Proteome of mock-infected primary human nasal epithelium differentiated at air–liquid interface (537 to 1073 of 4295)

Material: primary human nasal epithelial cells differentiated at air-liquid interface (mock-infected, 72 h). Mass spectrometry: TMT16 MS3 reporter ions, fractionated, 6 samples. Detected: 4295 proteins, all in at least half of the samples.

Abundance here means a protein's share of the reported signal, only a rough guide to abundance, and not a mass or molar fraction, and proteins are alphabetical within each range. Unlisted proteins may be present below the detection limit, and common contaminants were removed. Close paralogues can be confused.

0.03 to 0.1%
* ACADM
* ACAT1
* ACTA1/ACTC1/ACTG2/…
* AGR2
* AK3
* AKR1C3
* ALDH3A2
* ALDH4A1
* ALYREF
* ANK3
* ARCN1
* ATAD3A
* ATIC
* ATP5F1E/ATP5F1EP2
* BCLAF1
* CIRBP
* CKAP4
* CLINT1
* COPB1
* CPNE3
* CSNK1A1
* CYFIP1
* DDOST
* DDX3X
* DHX15
* DNAJA4
* DPP7
* ECI1
* ECPAS
* EEF1B2
* EIF3C/EIF3CL
* EIF4B
* EIF4H
* ELAVL1
* ERH
* ETFB
* FCGBP
* GAA
* GOLGA1
* GPD1L
* GSTO1
* HEXA
* HMGA1
* HNRNPA0
* HNRNPDL
* HNRNPH1
* IARS1
* ITGB1
* KIF5B
* LAMP1
* LARS1
* LMAN1
* LMO7
* MB
* MYL12A/MYL12B
* NDUFA9
* NDUFS1
* NOP56
* NOS2
* NPC2
* NSFL1C
* ODAD4
* OTUB1
* PAPSS1
* PFKL
* PHPT1
* PITPNA
* PPOX
* PSMB8
* PSMC2
* PSMC5
* PSMC6
* RBM14
* RPL26
* RPL27
* RPL30
* RPL35
* RPLP0/RPLP0P6
* RPS14
* RPS23
* RPS8
* RTCB
* SARNP
* SCARB2
* SCRN1
* SH3BGRL
* SLC25A11
* SPAG6
* SRP9
* SRSF2
* SSBP1
* STMN1
* SUCLA2
* TACSTD2
* TAF15
* TEKT1
* TICAM2/TMED7
* TLN1
* TMOD3
* TUBA1B
* UBA6
* UFC1
* USO1
* VILL
* WARS1
* YWHAH

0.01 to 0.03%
* ABHD11
* ACIN1
* ACLY
* ACOT13
* ACSF2
* ACSS1
* ACTR1B
* ADAR
* ADSS2
* AFDN
* AFG3L2
* AGR3
* AHCYL1
* AHSA1
* AK7
* AKR1C2
* AKR1D1
* AKR7A2
* ALDH18A1
* ALDH2
* AP2A1
* AP2B1
* AP2M1
* APEH
* APEX1
* API5
* APPL2
* APRT
* ARF4
* ARF5
* ARL6IP5
* ARMC3
* ARPC3
* ARPC4
* ARPC5
* ARPC5L
* ATP1B3
* ATP2B4
* ATP5F1D
* ATP5MG
* ATP5MJ
* ATP6V1B2
* B2M
* BAIAP2
* BCAM
* BDH2
* BLVRA
* BOLA2
* BPNT1
* BTF3
* C11orf54
* C1orf87
* C7orf57
* CACYBP
* CAMK2D
* CAPG
* CAPSL
* CAPZA1
* CARS1
* CBX3
* CD44
* CDH1
* CDO1
* CEP135
* CFAP276
* CFAP45
* CFAP52
* CFAP77
* CHCHD3
* CHMP2A
* CIB1
* CIBAR2
* CISD1
* CKAP5
* CKMT1A
* CLTB
* CLU
* CMAS
* CNBP
* CNN2
* CNN3
* COPG1
* COX6B1
* COX6C
* CP
* CPT2
* CSDE1
* CSE1L
* CTBS
* CTSA
* CTSH
* CTSZ
* CYB5R3
* CYP2S1
* DBNL
* DCDC2B
* DCTN1
* DCTN2
* DCXR
* DDAH1
* DDX46
* DDX6
* DECR1
* DLAT
* DLG1
* DNAH11
* DNAH7
* DNAI1
* DNAJA1
* DNAJB1
* DNAJB13
* DNALI1
* DNM2
* DNPH1
* DPP3
* DYNC1I2
* DYNLL1
* DYNLT4
* EEF1D
* EFHC2
* EIF1AX/EIF1AY
* EIF2S1
* EIF2S3/EIF2S3B
* EIF3B
* EIF3D
* EIF3E
* EIF3L
* EIF4A2
* EIF4A3
* EIF4E
* EIF4G1
* ENKUR
* EPB41L1
* EPS8
* ERAP1
* ERO1A
* ERP44
* ESD
* EVPL
* EWSR1
* F11R
* FAM120A
* FARSB
* FDPS
* FIS1
* FKBP4
* FLII
* FMC1/LUC7L2
* FUCA1
* GART
* GCN1
* GDA
* GFPT1
* GGCT
* GLB1
* GMPPB
* GMPR2
* GNA11
* GNA13
* GOT1
* GPX1
* GPX4
* GSPT1
* GSTK1
* GSTZ1
* H2BC4/H2BC15/H2BC5/…
* HARS1
* HDLBP
* HEBP2
* HIBCH
* HINT2
* HMGCL
* HMGN4
* HNRNPAB
* HNRNPUL1
* HSPA4L
* IARS2
* IDE
* IFI16
* IFT140
* IFT56
* IFT70B
* IFT74
* IFT81
* IMPDH2
* IMUP
* IPO5
* JPT2
* KARS1
* KHDRBS1
* KIAA1217
* KIF21A
* LCN2
* LIMA1
* LLGL2
* LMAN2
* LRRC59
* LRRFIP1
* LZTFL1
* MAOB
* MAP1A
* MAP2K2
* MAPK1
* MAPRE1
* MAPRE3
* MCCC2
* MDM1
* MECP2
* MLEC
* MLF2
* MMUT
* MOGS
* MPST
* MSLN
* MUC1
* MVK
* MYO1D
* NAGK
* NAMPT
* NAP1L1
* NAPRT
* NCKAP1
* NDRG2
* NDUFS6
* NDUFV1
* NEBL
* NIPSNAP2
* NIPSNAP3A
* NIT2
* NME5
* NME7
* NOLC1
* NSF
* NUCB1
* NUCB2
* NUCKS1
* NUDT21
* NUDT5
* NUP93
* OAT
* ODAD1
* ODAD2
* ODAD3
* ODF2
* OLA1
* OPA1
* OXCT1
* PACSIN2
* PAFAH1B3
* PAK2
* PARP1
* PCBP2/PCBP3
* PCNA
* PCYOX1
* PDCD4
* PDHA1
* PDHB
* PDIA6
* PDLIM5
* PDXK
* PFN2
* PGM2L1
* PI3
* PKP3
* PLS1
* PML
* POF1B
* PPA2
* PPIF
* PPP1CB
* PPP2CA
* PPP2R2A
* PPP5C
* PREP
* PRKACA/PRKACB
* PRKCSH
* PRMT1
* PRODH
* PRPF19
* PRSS23
* PSCA
* PSIP1
* PSMA2
* PSMA5
* PSMB1
* PSMB3
* PSMB4
* PSMB6
* PSMB7
* PSMC1
* PSMC3
* PSMD1
* PSMD11
* PSMD13
* PSMD4
* PSMD6
* PSPC1
* PTGFRN
* PTGR1
* PTMS
* PTPA
* PURA
* PYCARD
* QARS1
* QNG1
* RAB25
* RAB3D
* RAB5A
* RAD23B
* RALY
* RANBP2
* RCC2
* REEP5
* RO60
* ROPN1L
* RPL18
* RPL27A
* RPL36A
* RPL37
* RPLP2
* RPN2
* RPS17
* RPS21
* RPS28
* RPS29
* RSPH3
* RSPH4A
* RTN3
* RTN4
* RTRAF
* S100A16
* SAFB
* SAR1B
* SARS1
* SAXO2
* SCCPDH
* SCFD1
* SDHB
* SEC22B
* SEC23IP
* SEC31A
* SERPINH1
* SF3A1
* SF3B1
* SFXN1
* SLC25A10
* SLC44A4
* SLIRP
* SLK
* SMAP
* SMPD2
* SNCA
* SNRNP200
* SNRNP70
* SNRPA
* SNRPB2
* SNRPD2
* SNX2
* SNX6
* SPTBN2
* SRC
* SRP14
* SRRT
* SRSF6
* STARD10
* STAT3
* STOM
* STOML2
* STRAP
* STT3A
* SUB1
* SUCLG2
* SYNCRIP
* SYNE1
* SYNE2
* TARDBP
* TARS1
* TBCA
* TEKT2
* TEKT4
* TES
* TFAM
* TFG
* THRAP3
* TJP2
* TKFC
* TM9SF2
* TMED2
* TMED4
* TMEM109
* TMEM231
* TMPO
* TMT1A
* TNKS1BP1
* TOMM70
* TPP1
* TPP2
* TPPP
* TPR
* TRA2B
* TRAP1
* TRIM25
* TST
* TUBA4A
* TWF1
* TXNDC17
* TXNL1
* TYMP
* U2AF2
* UAP1
* UBA2
* UBE2D3
* UBE2L3/UBE2L5
* UBE2V1
* UFL1
* UGGT1
* UPF1
* UQCRFS1/UQCRFS1P1
* UQCRH
* USP5
* VAMP8
* VAT1
* VIM
* VPS13C
* VPS29
* VPS35
* VWA5A
* XPNPEP1
* XPO1
* YARS1
* ZNF185